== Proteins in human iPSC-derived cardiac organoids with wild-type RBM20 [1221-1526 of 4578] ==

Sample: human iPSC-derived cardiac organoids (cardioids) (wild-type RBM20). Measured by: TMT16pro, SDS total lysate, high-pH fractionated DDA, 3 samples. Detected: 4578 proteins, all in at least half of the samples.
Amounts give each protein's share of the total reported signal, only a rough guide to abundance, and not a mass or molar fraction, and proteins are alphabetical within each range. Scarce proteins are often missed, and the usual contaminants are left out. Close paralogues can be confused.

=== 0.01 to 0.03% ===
- ABCC1 – Multidrug resistance-associated protein 1
- ABR – Active breakpoint cluster region-related protein
- ACAD8 – Isobutyryl-CoA dehydrogenase, mitochondrial
- ADAM10 – Disintegrin and metalloproteinase domain-containing protein 10
- ADAM9 – Disintegrin and metalloproteinase domain-containing protein 9
- ADAMTSL1 – ADAMTS-like protein 1
- ADRM1 – Proteasomal ubiquitin receptor ADRM1
- AFDN – Afadin
- AGK – Acylglycerol kinase, mitochondrial
- AKAP12 – A-kinase anchor protein 12
- AKAP8 – A-kinase anchor protein 8
- ALDH1A1 – Aldehyde dehydrogenase 1A1
- ALDH5A1 – Succinate-semialdehyde dehydrogenase, mitochondrial
- ALYREF – THO complex subunit 4
- AMPD2 – AMP deaminase 2
- ANP32B – Acidic leucine-rich nuclear phosphoprotein 32 family member B
- AP1B1 – AP-1 complex subunit beta-1
- AP1G1 – AP-1 complex subunit gamma-1
- APEX1 – DNA repair nuclease/redox regulator APEX1
- ARF3 – ADP-ribosylation factor 3
- ARHGEF1 – Rho guanine nucleotide exchange factor 1
- ARHGEF7 – Rho guanine nucleotide exchange factor 7
- ARID1A – AT-rich interactive domain-containing protein 1A
- ARMC1 – Armadillo repeat-containing protein 1
- ARMCX1 – Armadillo repeat-containing X-linked protein 1
- ARPC1B – Actin-related protein 2/3 complex subunit 1B
- ATP6V1A – V-type proton ATPase catalytic subunit A
- ATP6V1B2 – V-type proton ATPase subunit B, brain isoform
- BDH1 – D-beta-hydroxybutyrate dehydrogenase, mitochondrial
- BRD3 – Bromodomain-containing protein 3
- BTN2A1 – Butyrophilin subfamily 2 member A1
- C1R – Complement C1r subcomponent
- CALM1 – Calmodulin-1
- CAND2 – Cullin-associated NEDD8-dissociated protein 2
- CAPNS1 – Calpain small subunit 1
- CAVIN1 – Caveolae-associated protein 1
- CBR4 – 3-oxoacyl-[acyl-carrier-protein] reductase
- CCAR1 – Cell division cycle and apoptosis regulator protein 1
- CD276 – CD276 antigen
- CD47 – Leukocyte surface antigen CD47
- CD81 – CD81 antigen
- CDC37 – Hsp90 co-chaperone Cdc37
- CDIPT – CDP-diacylglycerol--inositol 3-phosphatidyltransferase
- CDK5RAP3 – CDK5 regulatory subunit-associated protein 3
- CFL2 – Cofilin-2
- CGNL1 – Cingulin-like protein 1
- CHST14 – Carbohydrate sulfotransferase 14
- CHSY1 – Chondroitin sulfate synthase 1
- CNTNAP1 – Contactin-associated protein 1
- COL4A2 – Collagen alpha-2(IV) chain
- COLEC12 – Collectin-12
- COPG2 – Coatomer subunit gamma-2
- COPS5 – COP9 signalosome complex subunit 5
- COPS6 – COP9 signalosome complex subunit 6
- CORIN – Atrial natriuretic peptide-converting enzyme
- CORO6 – Coronin-6
- CPS1 – Carbamoyl-phosphate synthase [ammonia], mitochondrial
- CPSF7 – Cleavage and polyadenylation specificity factor subunit 7
- CRABP2 – Cellular retinoic acid-binding protein 2
- CRAT – Carnitine O-acetyltransferase
- CSK – Tyrosine-protein kinase CSK
- CSTF1 – Cleavage stimulation factor subunit 1
- CSTF3 – Cleavage stimulation factor subunit 3
- CTNNA3 – Catenin alpha-3
- CUL2 – Cullin-2
- CYB5R1 – NADH-cytochrome b5 reductase 1
- DAP3 – Small ribosomal subunit protein mS29
- DBNL – Drebrin-like protein
- DCTN3 – Dynactin subunit 3
- DCXR – L-xylulose reductase
- DDRGK1 – DDRGK domain-containing protein 1
- DDX46 – Probable ATP-dependent RNA helicase DDX46
- DDX50 – ATP-dependent RNA helicase DDX50
- DHRS7 – Dehydrogenase/reductase SDR family member 7
- DIDO1 – Death-inducer obliterator 1
- DNAJA3 – DnaJ homolog subfamily A member 3, mitochondrial
- DNMT3A – DNA (cytosine-5)-methyltransferase 3A
- DSC2 – Desmocollin-2
- DST – Dystonin
- ECPAS – Proteasome adapter and scaffold protein ECM29
- EEFSEC – Selenocysteine-specific elongation factor
- EGFR – Epidermal growth factor receptor
- EHD1 – EH domain-containing protein 1
- EIF2AK2 – Interferon-induced, double-stranded RNA-activated protein kinase
- EIF3E – Eukaryotic translation initiation factor 3 subunit E
- EIF4B – Eukaryotic translation initiation factor 4B
- EIF4G2 – Eukaryotic translation initiation factor 4 gamma 2
- ELOB – Elongin-B
- EMC2 – ER membrane protein complex subunit 2
- EPHB3 – Ephrin type-B receptor 3
- ERBB2 – Receptor tyrosine-protein kinase erbB-2
- ESYT1 – Extended synaptotagmin-1
- EXOC3 – Exocyst complex component 3
- EXOC4 – Exocyst complex component 4
- EXOC5 – Exocyst complex component 5
- EXOC7 – Exocyst complex component 7
- EXOC8 – Exocyst complex component 8
- FAM120A – Constitutive coactivator of PPAR-gamma-like protein 1
- FHL2 – Four and a half LIM domains protein 2
- FLT1 – Vascular endothelial growth factor receptor 1
- FNDC3A – Fibronectin type-III domain-containing protein 3A
- FRAS1 – Extracellular matrix organizing protein FRAS1
- FUBP3 – Far upstream element-binding protein 3
- FUNDC2 – FUN14 domain-containing protein 2
- FUT8 – Alpha-(1,6)-fucosyltransferase
- FYCO1 – FYVE and coiled-coil domain-containing protein 1
- GALC – Galactocerebrosidase
- GAPVD1 – GTPase-activating protein and VPS9 domain-containing protein 1
- GFPT1 – Glutamine--fructose-6-phosphate aminotransferase [isomerizing] 1
- GNA11 – Guanine nucleotide-binding protein subunit alpha-11
- GNAI1 – Guanine nucleotide-binding protein G(i) subunit alpha-1
- GNAI3 – Guanine nucleotide-binding protein G(i) subunit alpha-3
- GOLGA3 – Golgin subfamily A member 3
- GOLGA5 – Golgin subfamily A member 5
- GPAA1 – GPI-anchor transamidase component GPAA1
- GTPBP1 – GTP-binding protein 1
- GYS1 – Glycogen [starch] synthase, muscle
- H6PD – GDH/6PGL endoplasmic bifunctional protein
- HARS1 – Histidine--tRNA ligase, cytoplasmic
- HDGF – Hepatoma-derived growth factor
- HGF – Hepatocyte growth factor
- HGS – Hepatocyte growth factor-regulated tyrosine kinase substrate
- HLA-A – HLA class I histocompatibility antigen, A alpha chain
- HMGCS2 – Hydroxymethylglutaryl-CoA synthase, mitochondrial
- HNRNPH3 – Heterogeneous nuclear ribonucleoprotein H3
- HSD17B10 – 3-hydroxyacyl-CoA dehydrogenase type-2
- HSPE1 – 10 kDa heat shock protein, mitochondrial
- HSPH1 – Heat shock protein 105 kDa
- HTATSF1 – 17S U2 SnRNP complex component HTATSF1
- ICAM1 – Intercellular adhesion molecule 1
- IDH3G – Isocitrate dehydrogenase [NAD] subunit gamma, mitochondrial
- IGDCC4 – Immunoglobulin superfamily DCC subclass member 4
- INPP5A – Inositol polyphosphate-5-phosphatase A
- IPO4 – Importin-4
- ITGA4 – Integrin alpha-4
- ITGA5 – Integrin alpha-5
- ITGB3 – Integrin beta-3
- ITIH5 – Inter-alpha-trypsin inhibitor heavy chain H5
- ITSN1 – Intersectin-1
- KDM1A – Lysine-specific histone demethylase 1A
- LAMP2 – Lysosome-associated membrane glycoprotein 2
- LAP3 – Cytosol aminopeptidase
- LARP1 – La-related protein 1
- LIG3 – DNA ligase 3
- LIMA1 – LIM domain and actin-binding protein 1
- LIMS1 – LIM and senescent cell antigen-like-containing domain protein 1
- LMF2 – Lipase maturation factor 2
- LOXL2 – Lysyl oxidase homolog 2
- LRRC17 – Leucine-rich repeat-containing protein 17
- LRRC40 – Leucine-rich repeat-containing protein 40
- MAN1A2 – Mannosyl-oligosaccharide 1,2-alpha-mannosidase IB
- MAP4K4 – Mitogen-activated protein kinase kinase kinase kinase 4
- MAPRE2 – Microtubule-associated protein RP/EB family member 2
- MCCC2 – Methylcrotonoyl-CoA carboxylase beta chain, mitochondrial
- MDN1 – Midasin
- MFN2 – Mitofusin-2
- MIA2 – Melanoma inhibitory activity protein 2
- MPHOSPH10 – U3 small nucleolar ribonucleoprotein protein MPP10
- MRPL58 – Large ribosomal subunit protein mL62
- MTPAP – Poly(A) RNA polymerase, mitochondrial
- MTRES1 – Mitochondrial transcription rescue factor 1
- MXRA5 – Matrix-remodeling-associated protein 5
- MYL2 – Myosin regulatory light chain 2, ventricular/cardiac muscle isoform
- MYO9B – Unconventional myosin-IXb
- MYOM1 – Myomesin-1
- NANS – N-acetylneuraminate-9-phosphate synthase
- NARS1 – Asparagine--tRNA ligase, cytoplasmic
- NCBP2 – Nuclear cap-binding protein subunit 2
- NCSTN – Nicastrin
- NDC1 – Nucleoporin NDC1
- NDUFB10 – NADH dehydrogenase [ubiquinone] 1 beta subcomplex subunit 10
- NDUFB5 – NADH dehydrogenase [ubiquinone] 1 beta subcomplex subunit 5, mitochondrial
- NFIB – Nuclear factor 1 B-type
- NFKB2 – Nuclear factor NF-kappa-B p100 subunit
- NIPBL – Nipped-B-like protein
- NPC1 – NPC intracellular cholesterol transporter 1
- NUP107 – Nuclear pore complex protein Nup107
- NUP160 – Nuclear pore complex protein Nup160
- NUP214 – Nuclear pore complex protein Nup214
- OAT – Ornithine aminotransferase, mitochondrial
- OBSL1 – Obscurin-like protein 1
- OGN – Mimecan
- OSBP – Oxysterol-binding protein 1
- OTULIN – Ubiquitin thioesterase otulin
- PAK2 – Serine/threonine-protein kinase PAK 2
- PBXIP1 – Pre-B-cell leukemia transcription factor-interacting protein 1
- PCOLCE – Procollagen C-endopeptidase enhancer 1
- PDCD4 – Programmed cell death protein 4
- PDPR – Pyruvate dehydrogenase phosphatase regulatory subunit, mitochondrial
- PES1 – Pescadillo homolog
- PFN1 – Profilin-1
- PGM3 – Phosphoacetylglucosamine mutase
- PGRMC1 – Membrane-associated progesterone receptor component 1
- PHKB – Phosphorylase b kinase regulatory subunit beta
- PIGT – GPI-anchor transamidase component PIGT
- PLIN2 – Perilipin-2
- PLIN3 – Perilipin-3
- PML – Protein PML
- PMPCA – Mitochondrial-processing peptidase subunit alpha
- POFUT2 – GDP-fucose protein O-fucosyltransferase 2
- POGLUT1 – Protein O-glucosyltransferase 1
- POLDIP2 – Polymerase delta-interacting protein 2
- POLR2A – DNA-directed RNA polymerase II subunit RPB1
- PPP2R2A – Serine/threonine-protein phosphatase 2A 55 kDa regulatory subunit B alpha isoform
- PRAF2 – PRA1 family protein 2
- PRCP – Lysosomal Pro-X carboxypeptidase
- PREB – Guanine nucleotide-exchange factor SEC12
- PREP – Prolyl endopeptidase
- PRP4K – Serine/threonine-protein kinase PRP4 homolog
- PRPSAP2 – Phosphoribosyl pyrophosphate synthase-associated protein 2
- PSMB1 – Proteasome subunit beta type-1
- PSMD14 – 26S proteasome non-ATPase regulatory subunit 14
- PTCD3 – Small ribosomal subunit protein mS39
- PTPN11 – Tyrosine-protein phosphatase non-receptor type 11
- PUM3 – Pumilio homolog 3
- PWP2 – Periodic tryptophan protein 2 homolog
- RAB12 – Ras-related protein Rab-12
- RAB18 – Ras-related protein Rab-18
- RECK – Reversion-inducing cysteine-rich protein with Kazal motifs
- RFC1 – Replication factor C subunit 1
- RHOA – Transforming protein RhoA
- RNPS1 – RNA-binding protein with serine-rich domain 1
- RPL23 – Large ribosomal subunit protein uL14
- RPL29 – Large ribosomal subunit protein eL29
- RPL36AL – Ribosomal protein eL42-like
- RPRD1B – Regulation of nuclear pre-mRNA domain-containing protein 1B
- RRM1 – Ribonucleoside-diphosphate reductase large subunit
- RRP12 – RRP12-like protein
- RUFY1 – RUN and FYVE domain-containing protein 1
- SAE1 – SUMO-activating enzyme subunit 1
- SAFB2 – Scaffold attachment factor B2
- SARNP – SAP domain-containing ribonucleoprotein
- SCAMP3 – Secretory carrier-associated membrane protein 3
- SCFD1 – Sec1 family domain-containing protein 1
- SCUBE3 – Signal peptide, CUB and EGF-like domain-containing protein 3
- SCYL1 – N-terminal kinase-like protein
- SEC23IP – SEC23-interacting protein
- SERBP1 – SERPINE1 mRNA-binding protein 1
- SET – Protein SET
- SFXN3 – Sideroflexin-3
- SGPL1 – Sphingosine-1-phosphate lyase 1
- SIN3A – Paired amphipathic helix protein Sin3a
- SLC16A3 – Monocarboxylate transporter 4
- SLC1A4 – Neutral amino acid transporter A
- SLC25A10 – Mitochondrial dicarboxylate carrier
- SLC39A7 – Zinc transporter SLC39A7
- SLIT3 – Slit homolog 3 protein
- SPATS2L – SPATS2-like protein
- SPHKAP – A-kinase anchor protein SPHKAP
- SRPRB – Signal recognition particle receptor subunit beta
- SRSF2 – Serine/arginine-rich splicing factor 2
- ST13 – Hsc70-interacting protein
- STAT3 – Signal transducer and activator of transcription 3
- STXBP3 – Syntaxin-binding protein 3
- SUCLG1 – Succinate--CoA ligase [ADP/GDP-forming] subunit alpha, mitochondrial
- SUN2 – SUN domain-containing protein 2
- SUPT6H – Transcription elongation factor SPT6
- SVEP1 – Sushi, von Willebrand factor type A, EGF and pentraxin domain-containing protein 1
- SYMPK – Symplekin
- SYVN1 – E3 ubiquitin-protein ligase synoviolin
- TALDO1 – Transaldolase
- TBC1D9B – TBC1 domain family member 9B
- TBL3 – Transducin beta-like protein 3
- TBRG4 – FAST kinase domain-containing protein 4
- TEX10 – Testis-expressed protein 10
- THOC1 – THO complex subunit 1
- THYN1 – Thymocyte nuclear protein 1
- TIAL1 – Nucleolysin TIAR
- TIMM21 – Mitochondrial import inner membrane translocase subunit Tim21
- TIMMDC1 – Complex I assembly factor TIMMDC1, mitochondrial
- TMEM245 – Transmembrane protein 245
- TMX1 – Thioredoxin-related transmembrane protein 1
- TMX2 – Thioredoxin-related transmembrane protein 2
- TOMM40 – Mitochondrial import receptor subunit TOM40 homolog
- TOP2A – DNA topoisomerase 2-alpha
- TPM2 – Tropomyosin beta chain
- TRIP10 – Cdc42-interacting protein 4
- TTYH3 – Protein tweety homolog 3
- TUSC3 – Dolichyl-diphosphooligosaccharide--protein glycosyltransferase subunit TUSC3
- UBA2 – SUMO-activating enzyme subunit 2
- UBA6 – Ubiquitin-like modifier-activating enzyme 6
- UBE2O – (E3-independent) E2 ubiquitin-conjugating enzyme
- USP47 – Ubiquitin carboxyl-terminal hydrolase 47
- USP7 – Ubiquitin carboxyl-terminal hydrolase 7
- USP9X – Ubiquitin carboxyl-terminal hydrolase 9X
- UTP15 – U3 small nucleolar RNA-associated protein 15 homolog
- UTP4 – U3 small nucleolar RNA-associated protein 4 homolog
- VAC14 – Protein VAC14 homolog
- VAT1 – Synaptic vesicle membrane protein VAT-1 homolog
- VPS33A – Vacuolar protein sorting-associated protein 33A
- VPS4A – Vacuolar protein sorting-associated protein 4A
- VPS4B – Vacuolar protein sorting-associated protein 4B
- VRK1 – Serine/threonine-protein kinase VRK1
- VWA8 – von Willebrand factor A domain-containing protein 8
- WBP11 – WW domain-binding protein 11
- WDR12 – Ribosome biogenesis protein WDR12
- WNT5A – Protein Wnt-5a
- XAB2 – Pre-mRNA-splicing factor SYF1
- XPO5 – Exportin-5
- XRCC1 – DNA repair protein XRCC1
- YBX3 – Y-box-binding protein 3
- YKT6 – Synaptobrevin homolog YKT6
- ZC3H18 – Zinc finger CCCH domain-containing protein 18
- ZMYND8 – MYND-type zinc finger-containing chromatin reader ZMYND8
- ZNF326 – DBIRD complex subunit ZNF326
- ZNF512 – Zinc finger protein 512